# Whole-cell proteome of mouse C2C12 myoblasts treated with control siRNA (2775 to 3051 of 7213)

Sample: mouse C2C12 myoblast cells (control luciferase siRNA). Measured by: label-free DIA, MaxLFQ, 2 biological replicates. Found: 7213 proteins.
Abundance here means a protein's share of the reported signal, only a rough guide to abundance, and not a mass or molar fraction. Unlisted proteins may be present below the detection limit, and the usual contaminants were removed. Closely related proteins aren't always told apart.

• Snf8 (Vacuolar-sorting protein SNF8) [Q9CZ28] [49 ppm]
• Hpf1 (Histone PARylation factor 1) [Q8CFE2] [49 ppm]
• Map4k4 (Mitogen-activated protein kinase kinase kinase kinase 4) [P97820] [49 ppm]
• Itga6 (Integrin alpha-6) [Q61739] [49 ppm]
• Tanc1 (Protein TANC1) [Q0VGY8] [49 ppm]
• Ctbp2 (C-terminal-binding protein 2) [P56546] [49 ppm]
• Acadsb (Short/branched chain specific acyl-CoA dehydrogenase, mitochondrial) [Q9DBL1] [49 ppm]
• Strn4 (Striatin-4) [P58404] [49 ppm]
• Naa35 (N-alpha-acetyltransferase 35, NatC auxiliary subunit) [Q6PHQ8] [49 ppm]
• Peds1 (Plasmanylethanolamine desaturase 1) [Q99LQ7] [49 ppm]
• Ccdc86 (Coiled-coil domain-containing protein 86) [Q9JJ89] [49 ppm]
• Ccn1 (CCN family member 1) [P18406] [49 ppm]
• Sltm (SAFB-like transcription modulator) [Q8CH25] [49 ppm]
• Ubr5 (E3 ubiquitin-protein ligase UBR5) [Q80TP3] [49 ppm]
• Zcchc8 (Zinc finger CCHC domain-containing protein 8) [Q9CYA6] [49 ppm]
• Cdk5rap3 (CDK5 regulatory subunit-associated protein 3) [Q99LM2] [49 ppm]
• Ythdf1 (YTH domain-containing family protein 1) [P59326] [49 ppm]
• Hacd3 (Very-long-chain (3R)-3-hydroxyacyl-CoA dehydratase 3) [Q8K2C9] [49 ppm]
• Ppig (Peptidyl-prolyl cis-trans isomerase G) [A2AR02] [49 ppm]
• Pdia5 (Protein disulfide-isomerase A5) [Q921X9] [49 ppm]
• Tmem214 (Transmembrane protein 214) [Q8BM55] [49 ppm]
• Lig3 (DNA ligase 3) [P97386] [49 ppm]
• Dapk3 (Death-associated protein kinase 3) [O54784] [49 ppm]
• Zfr (Zinc finger RNA-binding protein) [O88532] [49 ppm]
• Tnfaip2 (Tumor necrosis factor alpha-induced protein 2) [Q61333] [49 ppm]
• Ipo11 (Importin-11) [Q8K2V6] [49 ppm]
• Cip2a (Protein CIP2A) [Q8BWY9] [49 ppm]
• Fam114a1 (Protein Noxp20) [Q9D281] [49 ppm]
• Ripk2 (Receptor-interacting serine/threonine-protein kinase 2) [P58801] [49 ppm]
• Mki67 (Proliferation marker protein Ki-67) [E9PVX6] [49 ppm]
• Rbbp5 (Retinoblastoma-binding protein 5) [Q8BX09] [48 ppm]
• Pin4 (Peptidyl-prolyl cis-trans isomerase NIMA-interacting 4) [Q9CWW6] [48 ppm]
• Slc25a46 (Mitochondrial outer membrane protein SLC25A46) [Q9CQS4] [48 ppm]
• Bms1 (BMS1 homolog, ribosome assembly protein (Yeast)) [Q6PGF5] [48 ppm]
• Crlf3 (Cytokine receptor-like factor 3) [Q9Z2L7] [48 ppm]
• Pltp (Phospholipid transfer protein) [P55065] [48 ppm]
• Fam177a1 (Protein FAM177A1) [Q8BR63] [48 ppm]
• Rabggtb (Geranylgeranyl transferase type-2 subunit beta) [P53612] [48 ppm]
• Pik3c3 (Phosphatidylinositol 3-kinase catalytic subunit type 3) [Q6PF93] [48 ppm]
• Smpd4 (Sphingomyelin phosphodiesterase 4) [Q6ZPR5] [48 ppm]
• Ints8 (Integrator complex subunit 8) [Q80V86] [48 ppm]
• Ppp6r3 (Serine/threonine-protein phosphatase 6 regulatory subunit 3) [Q922D4] [48 ppm]
• Ppie (Peptidyl-prolyl cis-trans isomerase E) [Q9QZH3] [48 ppm]
• Mrpl4 (Large ribosomal subunit protein uL4m) [Q9DCU6] [48 ppm]
• Nedd8 (Ubiquitin-like protein NEDD8) [P29595] [48 ppm]
• Sar1b (Small COPII coat GTPase SAR1B) [Q9CQC9] [48 ppm]
• Stx17 (Syntaxin-17) [Q9D0I4] [48 ppm]
• Mt-Cyb (Cytochrome b) [P00158] [48 ppm]
• Elac2 (Zinc phosphodiesterase ELAC protein 2) [Q80Y81] [48 ppm]
• Ube2q1 (Ubiquitin-conjugating enzyme E2 Q1) [Q7TSS2] [48 ppm]
• Nup50 (Nuclear pore complex protein Nup50) [Q9JIH2] [48 ppm]
• Nol9 (Polynucleotide 5'-hydroxyl-kinase NOL9) [Q3TZX8] [48 ppm]
• Ly75 (Lymphocyte antigen 75) [Q60767] [48 ppm]
• Extl2 (Exostosin-like 2) [Q9ES89] [48 ppm]
• Srek1 (Splicing regulatory glutamine/lysine-rich protein 1) [Q8BZX4] [48 ppm]
• Tbce (Tubulin-specific chaperone E) [Q8CIV8] [48 ppm]
• Dock11 (Dedicator of cytokinesis protein 11) [A2AF47] [48 ppm]
• Zc3h18 (Zinc finger CCCH domain-containing protein 18) [Q0P678] [48 ppm]
• Fads2 (Acyl-CoA 6-desaturase) [Q9Z0R9] [48 ppm]
• Rock1 (Rho-associated protein kinase 1) [P70335] [48 ppm]
• Neo1 (Neogenin) [P97798] [48 ppm]
• Chmp2b (Charged multivesicular body protein 2b) [Q8BJF9] [48 ppm]
• Pold1 (DNA polymerase delta catalytic subunit) [P52431] [48 ppm]
• Nudt3 (Diphosphoinositol polyphosphate phosphohydrolase 1) [Q9JI46] [48 ppm]
• Cstf1 (Cleavage stimulation factor subunit 1) [Q99LC2] [48 ppm]
• Trappc6b (Trafficking protein particle complex subunit 6B) [Q9D289] [48 ppm]
• Aaas (Aladin) [P58742] [48 ppm]
• Aup1 (Lipid droplet-regulating VLDL assembly factor AUP1) [P70295] [47 ppm]
• Tax1bp1 (Tax1-binding protein 1 homolog) [Q3UKC1] [47 ppm]
• Ggcx (Vitamin K-dependent gamma-carboxylase) [Q9QYC7] [47 ppm]
• Kdm2a (Lysine-specific demethylase 2A) [P59997] [47 ppm]
• Cog7 (Conserved oligomeric Golgi complex subunit 7) [Q3UM29] [47 ppm]
• Ddx19a (ATP-dependent RNA helicase DDX19A) [Q61655] [47 ppm]
• Armc8 (Armadillo repeat-containing protein 8) [Q9DBR3] [47 ppm]
• Stx8 (Syntaxin-8) [O88983] [47 ppm]
• Rbm26 (RNA-binding protein 26) [Q6NZN0] [47 ppm]
• Scaf4 (SR-related and CTD-associated factor 4) [Q7TSH6] [47 ppm]
• Isg20l2 (Interferon-stimulated 20 kDa exonuclease-like 2) [Q3U1G5] [47 ppm]
• Akap8 (A-kinase anchor protein 8) [Q9DBR0] [47 ppm]
• Rras (Ras-related protein R-Ras) [P10833] [47 ppm]
• Ntmt1 (N-terminal Xaa-Pro-Lys N-methyltransferase 1) [Q8R2U4] [47 ppm]
• Eloa (Elongin-A) [Q8CB77] [47 ppm]
• Zcchc24 (Zinc finger CCHC domain-containing protein 24) [B2RVL6] [47 ppm]
• Rpf2 (Ribosome production factor 2 homolog) [Q9JJ80] [47 ppm]
• Gcat (2-amino-3-ketobutyrate coenzyme A ligase, mitochondrial) [O88986] [47 ppm]
• Gga1 (ADP-ribosylation factor-binding protein GGA1) [Q8R0H9] [47 ppm]
• Glt8d1 (Glycosyltransferase 8 domain-containing protein 1) [Q6NSU3] [47 ppm]
• Pura (Transcriptional activator protein Pur-alpha) [P42669] [47 ppm]
• Tec (Tyrosine-protein kinase Tec) [P24604] [47 ppm]
• Plekho2 (Pleckstrin homology domain-containing family O member 2) [Q8K124] [47 ppm]
• Nup37 (Nucleoporin Nup37) [Q9CWU9] [47 ppm]
• Senp1 (Sentrin-specific protease 1) [P59110] [47 ppm]
• Snap47 (Synaptosomal-associated protein 47) [Q8R570] [47 ppm]
• Epb41l1 (Band 4.1-like protein 1) [Q9Z2H5] [47 ppm]
• Mrpl10 (Large ribosomal subunit protein uL10m) [Q3TBW2] [47 ppm]
• Tpp1 (Tripeptidyl-peptidase 1) [O89023] [47 ppm]
• Ebna1bp2 (Probable rRNA-processing protein EBP2) [Q9D903] [47 ppm]
• Cpsf3 (Cleavage and polyadenylation specificity factor subunit 3) [Q9QXK7] [47 ppm]
• Npepl1 (Probable aminopeptidase NPEPL1) [Q6NSR8] [47 ppm]
• Stk39 (STE20/SPS1-related proline-alanine-rich protein kinase) [Q9Z1W9] [47 ppm]
• Dnajc1 (DnaJ homolog subfamily C member 1) [Q61712] [47 ppm]
• Rnf13 (E3 ubiquitin-protein ligase RNF13) [O54965] [47 ppm]
• Mepce (7SK snRNA methylphosphate capping enzyme) [Q8K3A9] [47 ppm]
• Irf2bp1 (Interferon regulatory factor 2-binding protein 1) [Q8R3Y8] [47 ppm]
• Ube2v1 (Ubiquitin-conjugating enzyme E2 variant 1) [Q9CZY3] [47 ppm]
• Poglut2 (Protein O-glucosyltransferase 2) [Q9JHP7] [47 ppm]
• Ppm1b (Protein phosphatase 1B) [P36993] [47 ppm]
• Strbp (Spermatid perinuclear RNA-binding protein) [Q91WM1] [47 ppm]
• Golga3 (Golgin subfamily A member 3) [P55937] [47 ppm]
• Lmbrd1 (Lysosomal cobalamin transport escort protein LMBD1) [Q8K0B2] [47 ppm]
• Trmt10a (tRNA methyltransferase 10 homolog A) [Q8C1Z8] [47 ppm]
• Morf4l2 (Mortality factor 4-like protein 2) [Q9R0Q4] [47 ppm]
• Nup160 (Nuclear pore complex protein Nup160) [Q9Z0W3] [47 ppm]
• Adh7 (All-trans-retinol dehydrogenase [NAD(+)] ADH7) [Q64437] [47 ppm]
• Poglut1 (Protein O-glucosyltransferase 1) [Q8BYB9] [47 ppm]
• Gemin8 (Gem-associated protein 8) [Q8BHE1] [47 ppm]
• Itch (E3 ubiquitin-protein ligase Itchy) [Q8C863] [47 ppm]
• Rps6ka5 (Ribosomal protein S6 kinase alpha-5) [Q8C050] [47 ppm]
• Ppp2r5b (Serine/threonine-protein phosphatase 2A 56 kDa regulatory subunit beta isoform) [Q6PD28] [46 ppm]
• Erbin (Erbin) [Q80TH2] [46 ppm]
• Sin3a (Paired amphipathic helix protein Sin3a) [Q60520] [46 ppm]
• Lancl2 (LanC-like protein 2) [Q9JJK2] [46 ppm]
• Nsa2 (Ribosome biogenesis protein NSA2 homolog) [Q9CR47] [46 ppm]
• Spp1 (Osteopontin) [P10923] [46 ppm]
• Pik3r1 (Phosphatidylinositol 3-kinase regulatory subunit alpha) [P26450] [46 ppm]
• Fbxo22 (F-box only protein 22) [Q78JE5] [46 ppm]
• Ndufa6 (NADH dehydrogenase [ubiquinone] 1 alpha subcomplex subunit 6) [Q9CQZ5] [46 ppm]
• Yes1 (Tyrosine-protein kinase Yes) [Q04736] [46 ppm]
• P3h1 (Prolyl 3-hydroxylase 1) [Q3V1T4] [46 ppm]
• Mgat2 (Alpha-1,6-mannosyl-glycoprotein 2-beta-N-acetylglucosaminyltransferase) [Q921V5] [46 ppm]
• Pcnp (PEST proteolytic signal-containing nuclear protein) [Q6P8I4] [46 ppm]
• Itsn2 (Intersectin-2) [Q9Z0R6] [46 ppm]
• Adck1 (AarF domain-containing protein kinase 1) [Q9D0L4] [46 ppm]
• Ifi204 (Interferon-activable protein 204) [P0DOV2] [46 ppm]
• Noc2l (Nucleolar complex protein 2 homolog) [Q9WV70] [46 ppm]
• Slmap (Sarcolemmal membrane-associated protein) [Q3URD3] [46 ppm]
• Baz2a (Bromodomain adjacent to zinc finger domain protein 2A) [Q91YE5] [46 ppm]
• Cyb5r1 (NADH-cytochrome b5 reductase 1) [Q9DB73] [46 ppm]
• Odr4 (Protein odr-4 homolog) [Q4PJX1] [46 ppm]
• Akr1b10 (Aldo-keto reductase family 1, member B10 (aldose reductase)) [G5E895] [46 ppm]
• Cdkn2aip (CDKN2A-interacting protein) [Q8BI72] [46 ppm]
• Pigt (GPI-anchor transamidase component PIGT) [Q8BXQ2] [46 ppm]
• Rnf40 (E3 ubiquitin-protein ligase BRE1B) [Q3U319] [46 ppm]
• Gtf3c4 (General transcription factor 3C polypeptide 4) [Q8BMQ2] [46 ppm]
• Svil (Supervillin) [Q8K4L3] [46 ppm]
• Pde4d (3',5'-cyclic-AMP phosphodiesterase 4D) [Q01063] [46 ppm]
• Pals2 (Protein PALS2) [Q9JLB0] [46 ppm]
• Ubxn6 (UBX domain-containing protein 6) [Q99PL6] [46 ppm]
• Myo6 (Unconventional myosin-VI) [Q64331] [46 ppm]
• Pop1 (Processing of 1, ribonuclease P/MRP family, (S. cerevisiae)) [Q8K205] [46 ppm]
• Prkra (Interferon-inducible double-stranded RNA-dependent protein kinase activator A) [Q9WTX2] [46 ppm]
• Ampd3 (AMP deaminase 3) [O08739] [46 ppm]
• Nxf1 (Nuclear RNA export factor 1) [Q99JX7] [45 ppm]
• Rufy3 (Protein RUFY3) [Q9D394] [45 ppm]
• Pwp1 (Periodic tryptophan protein 1 homolog) [Q99LL5] [45 ppm]
• Tmed3 (Transmembrane emp24 domain-containing protein 3) [Q78IS1] [45 ppm]
• Nubp1 (Cytosolic Fe-S cluster assembly factor NUBP1) [Q9R060] [45 ppm]
• Irf2bp2 (Interferon regulatory factor 2-binding protein 2) [E9Q1P8] [45 ppm]
• Kntc1 (Kinetochore-associated protein 1) [Q8C3Y4] [45 ppm]
• Cdc73 (Parafibromin) [Q8JZM7] [45 ppm]
• Aldh4a1 (Delta-1-pyrroline-5-carboxylate dehydrogenase, mitochondrial) [Q8CHT0] [45 ppm]
• Pisd (Phosphatidylserine decarboxylase proenzyme, mitochondrial) [Q8BSF4] [45 ppm]
• Ilvbl (2-hydroxyacyl-CoA lyase 2) [Q8BU33] [45 ppm]
• Rpa3 (Replication protein A 14 kDa subunit) [Q9CQ71] [45 ppm]
• Gnl3 (Guanine nucleotide-binding protein-like 3) [Q8CI11] [45 ppm]
• Mrps35 (Small ribosomal subunit protein mS35) [Q8BJZ4] [45 ppm]
• Pdk3 ([Pyruvate dehydrogenase (acetyl-transferring)] kinase isozyme 3, mitochondrial) [Q922H2] [45 ppm]
• Ubl5 (Ubiquitin-like protein 5) [Q9EPV8] [45 ppm]
• Ate1 (Arginyl-tRNA--protein transferase 1) [Q9Z2A5] [45 ppm]
• Nuf2 (Kinetochore protein Nuf2) [Q99P69] [45 ppm]
• Alox5 (Polyunsaturated fatty acid 5-lipoxygenase) [P48999] [45 ppm]
• Smndc1 (Survival of motor neuron-related-splicing factor 30) [Q8BGT7] [45 ppm]
• Sptlc1 (Serine palmitoyltransferase 1) [O35704] [45 ppm]
• Twf2 (Twinfilin-2) [Q9Z0P5] [45 ppm]
• Sspn (Sarcospan) [Q62147] [45 ppm]
• Cisd1 (CDGSH iron-sulfur domain-containing protein 1) [Q91WS0] [45 ppm]
• Ndufb6 (NADH dehydrogenase [ubiquinone] 1 beta subcomplex subunit 6) [Q3UIU2] [45 ppm]
• Emc4 (ER membrane protein complex subunit 4) [Q9CZX9] [45 ppm]
• Pacs1 (Phosphofurin acidic cluster sorting protein 1) [Q8K212] [45 ppm]
• Hspa12a (Heat shock 70 kDa protein 12A) [Q8K0U4] [45 ppm]
• Morf4l1 (Mortality factor 4-like protein 1) [P60762] [45 ppm]
• Myo9b (Unconventional myosin-IXb) [Q9QY06] [45 ppm]
• Gdap2 (Ganglioside-induced differentiation-associated protein 2) [Q9DBL2] [45 ppm]
• Ctr9 (RNA polymerase-associated protein CTR9 homolog) [Q62018] [45 ppm]
• Pi4kb (Phosphatidylinositol 4-kinase beta) [Q8BKC8] [45 ppm]
• Selenon (Selenoprotein N) [D3Z2R5] [45 ppm]
• Zc3h7b (Zinc finger CCCH type-containing 7B) [F8VPP8] [45 ppm]
• D2hgdh (D-2-hydroxyglutarate dehydrogenase, mitochondrial) [Q8CIM3] [45 ppm]
• Spag7 (Sperm-associated antigen 7) [Q7TNE3] [44 ppm]
• Dbi (Acyl-CoA-binding protein) [P31786] [44 ppm]
• Fblim1 (Filamin-binding LIM protein 1) [Q71FD7] [44 ppm]
• Ech1 (Delta(3,5)-Delta(2,4)-dienoyl-CoA isomerase, mitochondrial) [O35459] [44 ppm]
• Mpi (Mannose-6-phosphate isomerase) [Q924M7] [44 ppm]
• Iscu (Iron-sulfur cluster assembly enzyme ISCU) [Q9D7P6] [44 ppm]
• Cc2d1b (Coiled-coil and C2 domain-containing protein 1B) [Q8BRN9] [44 ppm]
• Wdr75 (WD repeat-containing protein 75) [Q3U821] [44 ppm]
• Msi2 (RNA-binding protein Musashi homolog 2) [Q920Q6] [44 ppm]
• Irf3 (Interferon regulatory factor 3) [P70671] [44 ppm]
• Ascc3 (Activating signal cointegrator 1 complex subunit 3) [E9PZJ8] [44 ppm]
• Dock1 (Dedicator of cytokinesis protein 1) [Q8BUR4] [44 ppm]
• Cnpy3 (Protein canopy homolog 3) [Q9DAU1] [44 ppm]
• Ndc1 (Nucleoporin NDC1) [Q8VCB1] [44 ppm]
• Ndufs6 (NADH dehydrogenase [ubiquinone] iron-sulfur protein 6, mitochondrial) [P52503] [44 ppm]
• Rlig1 (RNA ligase 1) [Q8BHN7] [44 ppm]
• Atg5 (Autophagy protein 5) [Q99J83] [44 ppm]
• Rab12 (Ras-related protein Rab-12) [P35283] [44 ppm]
• Syt13 (Synaptotagmin-13) [Q9EQT6] [44 ppm]
• Acap2 (Arf-GAP with coiled-coil, ANK repeat and PH domain-containing protein 2) [Q6ZQK5] [44 ppm]
• Tgfb1i1 (Transforming growth factor beta-1-induced transcript 1 protein) [Q62219] [44 ppm]
• Aspscr1 (Tether containing UBX domain for GLUT4) [Q8VBT9] [44 ppm]
• Hdhd5 (Haloacid dehalogenase-like hydrolase domain-containing 5) [Q91WM2] [44 ppm]
• Ctdp1 (RNA polymerase II subunit A C-terminal domain phosphatase) [Q7TSG2] [44 ppm]
• Pdk1 ([Pyruvate dehydrogenase (acetyl-transferring)] kinase isozyme 1, mitochondrial) [Q8BFP9] [44 ppm]
• Lsg1 (Large subunit GTPase 1 homolog) [Q3UM18] [44 ppm]
• Utp15 (U3 small nucleolar RNA-associated protein 15 homolog) [Q8C7V3] [44 ppm]
• Slc4a1ap (Solute carrier family 4 (anion exchanger), member 1, adaptor protein) [E9PX68] [44 ppm]
• Arfrp1 (ADP-ribosylation factor-related protein 1) [Q8BXL7] [44 ppm]
• Arhgap10 (Rho GTPase-activating protein 10) [Q6Y5D8] [44 ppm]
• Aqp1 (Aquaporin-1) [Q02013] [44 ppm]
• Pih1d1 (PIH1 domain-containing protein 1) [Q9CQJ2] [44 ppm]
• Smap2 (Stromal membrane-associated protein 2) [Q7TN29] [44 ppm]
• Osbpl1a (Oxysterol-binding protein-related protein 1) [Q91XL9] [44 ppm]
• Atp6v0a2 (V-type proton ATPase 116 kDa subunit a 2) [P15920] [44 ppm]
• Rap2b (Ras-related protein Rap-2b) [P61226] [44 ppm]
• Ptpn9 (Tyrosine-protein phosphatase non-receptor type 9) [O35239] [44 ppm]
• Tmem161a (Transmembrane protein 161A) [Q8VCA6] [44 ppm]
• Frk (Tyrosine-protein kinase FRK) [Q922K9] [44 ppm]
• Emc8 (ER membrane protein complex subunit 8) [O70378] [44 ppm]
• Golga1 (Golgin subfamily A member 1) [Q9CW79] [44 ppm]
• Cybc1 (Cytochrome b-245 chaperone 1) [Q3TYS2] [43 ppm]
• Mrpl24 (Large ribosomal subunit protein uL24m) [Q9CQ06] [43 ppm]
• Prpf38b (Pre-mRNA-splicing factor 38B) [Q80SY5] [43 ppm]
• Pdcd2 (Programmed cell death protein 2) [P46718] [43 ppm]
• Abcb7 (Iron-sulfur clusters transporter ABCB7, mitochondrial) [Q61102] [43 ppm]
• Kirrel1 (Kin of IRRE-like protein 1) [Q80W68] [43 ppm]
• Cdk18 (Cyclin-dependent kinase 18) [Q04899] [43 ppm]
• Golga5 (Golgin subfamily A member 5) [Q9QYE6] [43 ppm]
• Sqle (Squalene monooxygenase) [P52019] [43 ppm]
• Tubgcp2 (Gamma-tubulin complex component 2) [Q921G8] [43 ppm]
• Trabd (TraB domain-containing protein) [Q99JY4] [43 ppm]
• Ppp1r21 (Protein phosphatase 1 regulatory subunit 21) [Q3TDD9] [43 ppm]
• Exosc8 (Exosome complex component RRP43) [Q9D753] [43 ppm]
• Commd10 (COMM domain-containing protein 10) [Q8JZY2] [43 ppm]
• Srp9 (Signal recognition particle 9 kDa protein) [P49962] [43 ppm]
• Hook3 (Protein Hook homolog 3) [Q8BUK6] [43 ppm]
• Cacnb3 (Voltage-dependent L-type calcium channel subunit beta-3) [P54285] [43 ppm]
• Fgfr1 (Fibroblast growth factor receptor 1) [P16092] [43 ppm]
• Ubl4a (Ubiquitin-like protein 4A) [P21126] [43 ppm]
• Eefsec (Selenocysteine-specific elongation factor) [Q9JHW4] [43 ppm]
• Rhot2 (Mitochondrial Rho GTPase 2) [Q8JZN7] [43 ppm]
• Mapre3 (Microtubule-associated protein RP/EB family member 3) [Q6PER3] [43 ppm]
• Exosc5 (Exosome complex component RRP46) [Q9CRA8] [43 ppm]
• Mrpl1 (Large ribosomal subunit protein uL1m) [Q99N96] [43 ppm]
• Cwc27 (Spliceosome-associated protein CWC27 homolog) [Q3TKY6] [43 ppm]
• Rbm34 (RNA-binding protein 34) [Q8C5L7] [43 ppm]
• Zc3h14 (Zinc finger CCCH domain-containing protein 14) [Q8BJ05] [43 ppm]
• Retreg3 (Reticulophagy regulator 3) [Q9CQV4] [43 ppm]
• Mtpn (Myotrophin) [P62774] [43 ppm]
• Taok3 (Serine/threonine-protein kinase TAO3) [Q8BYC6] [43 ppm]
• Rnaseh2a (Ribonuclease H2 subunit A) [Q9CWY8] [43 ppm]
• Mtif2 (Translation initiation factor IF-2, mitochondrial) [Q91YJ5] [43 ppm]
• Eef1akmt1 (EEF1A lysine methyltransferase 1) [Q9CY45] [43 ppm]
• Rnf14 (E3 ubiquitin-protein ligase RNF14) [Q9JI90] [43 ppm]
• Tmco1 (Calcium load-activated calcium channel) [Q921L3] [43 ppm]
• Pi4k2b (Phosphatidylinositol 4-kinase type 2-beta) [Q8CBQ5] [43 ppm]
• Sap30bp (SAP30-binding protein) [Q02614] [43 ppm]
• Mrpl13 (Large ribosomal subunit protein uL13m) [Q9D1P0] [43 ppm]
• Cr1l (Complement component receptor 1-like protein) [Q64735] [43 ppm]
• Ddrgk1 (DDRGK domain-containing protein 1) [Q80WW9] [42 ppm]
• Mrps34 (Small ribosomal subunit protein mS34) [Q9JIK9] [42 ppm]
• Dnajc5 (DnaJ homolog subfamily C member 5) [P60904] [42 ppm]
• Rnaseh2b (Ribonuclease H2 subunit B) [Q80ZV0] [42 ppm]
• Zng1 (Zinc-regulated GTPase metalloprotein activator 1) [Q8VEH6] [42 ppm]
• Adnp (Activity-dependent neuroprotector homeobox protein) [Q9Z103] [42 ppm]
• Rfk (Riboflavin kinase) [Q8CFV9] [42 ppm]
• Pdpr (Pyruvate dehydrogenase phosphatase regulatory subunit, mitochondrial) [Q7TSQ8] [42 ppm]
• Nelfb (Negative elongation factor B) [Q8C4Y3] [42 ppm]